Title: Rattus norvegicus Nav1 Neuron navigator 1

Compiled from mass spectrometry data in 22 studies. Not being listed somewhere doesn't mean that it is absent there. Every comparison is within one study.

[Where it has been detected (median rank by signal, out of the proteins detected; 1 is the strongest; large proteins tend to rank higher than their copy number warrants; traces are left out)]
heart primordium | #470 of 7200 (1 study)
frontal cortex | #1100 of 6700 (1 study)
cortical neurons | #1100 of 3300 (2 studies, 940 to 1200)
INS-1E cells | #2000 of 10000 (1 study)
primitive heart tube | #1700 of 7100 (1 study)
nucleus accumbens | #1800 of 5900 (2 studies, 570 to 3000)
brain | #2100 of 6100 (2 studies, 1900 to 2300)
hippocampus | #2400 of 5600 (5 studies, 920 to 3300)
submandibular gland | #2400 of 4700 (1 study)
INS-1 cells | #2500 of 5000 (1 study)
medial prefrontal cortex | #2400 of 4500 (1 study)
neurointermediate lobe of pituitary | #3200 of 7000 (1 study)
medial amygdala | #2800 of 4500 (1 study)
cardiomyocytes | #2700 of 4000 (1 study)
trigeminal ganglion | #3300 of 4800 (1 study)

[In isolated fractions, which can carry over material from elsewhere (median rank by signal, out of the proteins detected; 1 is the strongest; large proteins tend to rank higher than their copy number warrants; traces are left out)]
frontal cortex, synaptosomes | #840 of 6700 (1 study)
INS-1E cells, membranes | #1700 of 9300 (1 study)
INS-1E cells, cytoplasm | #1500 of 6800 (1 study)
INS-1E cells, nucleus | #2300 of 9300 (1 study)

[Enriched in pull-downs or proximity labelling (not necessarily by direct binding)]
wild-type 14-3-3 pull-down vs K49E mutant 14-3-3 pull-down, both with vehicle — GST-14-3-3 epsilon pull-downs from cortical neuron lysate of embryonic rats — 21× (n=3)
TTBK2 pull-down vs GFP control — streptavidin pull-downs of biotinylated proteins from cultured rat cortical neurons expressing BioID2 fusions — 19× (n=3)

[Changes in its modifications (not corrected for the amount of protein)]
S1036 phosphorylation (D4A5I4): hyperosmotic stress vs untreated — differentiated rat L6 myotubes — 3.5× higher (n=3)
S1039 phosphorylation (D4A5I4): TPA vs untreated — differentiated rat L6 myotubes — 3× lower (n=3)
S1039 phosphorylation (D4A5I4): hyperosmotic stress vs untreated — differentiated rat L6 myotubes — 2.4× higher (n=3)
S1087 phosphorylation (D4A5I4): DNP vs untreated — differentiated rat L6 myotubes — 3.4× lower (n=4)
S1087 phosphorylation (D4A5I4): aripiprazole vs untreated — differentiated rat L6 myotubes — 3.8× lower (n=4)
S1087 phosphorylation (D4A5I4): thapsigargin vs untreated — differentiated rat L6 myotubes — 2× higher (n=4)
S1087 phosphorylation (D4A5I4): hyperosmotic stress vs untreated — differentiated rat L6 myotubes — 1.6× lower (n=3)
S1229 phosphorylation (D4A5I4): DNP vs untreated — differentiated rat L6 myotubes — 2.4× lower (n=4)
S1229 phosphorylation (D4A5I4): hyperosmotic stress vs untreated — differentiated rat L6 myotubes — 1.8× lower (n=3)
S576 phosphorylation (D4A5I4): DNP vs untreated — differentiated rat L6 myotubes — 2.2× lower (n=4)